Free amino acids in Streptococcus mutans spxA1 deletion mutant grown in BHI

A Streptococcus mutans UA159 strain lacking spxA1 was grown in brain heart infusion broth to mid-exponential phase without added hydrogen peroxide. SpxA1 is a transcriptional regulator that binds RNA polymerase and controls much of this bacterium's oxidative stress response. Cells were harvested by fast filtration, and intracellular amino acids were measured by targeted LC-MS/MS.

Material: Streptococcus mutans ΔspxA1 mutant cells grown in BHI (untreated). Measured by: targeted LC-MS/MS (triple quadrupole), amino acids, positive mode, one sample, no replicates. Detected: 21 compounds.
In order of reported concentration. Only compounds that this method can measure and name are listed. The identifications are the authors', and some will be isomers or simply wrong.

- Glutamic acid
- Alanine
- Lysine
- Aspartic acid
- Arginine
- Leucine
- Threonine
- Glycine
- Glutamine
- Asparagine
- Serine
- Phenylalanine
- Proline
- Isoleucine
- Valine
- Methionine
- Histidine
- Tyrosine
- Tryptophan
- Ornithine
- Citrulline

Glutamic acid is by far the most abundant amino acid, with alanine and lysine next. Arginine ranks fifth. Ornithine and citrulline sit at the bottom of the list.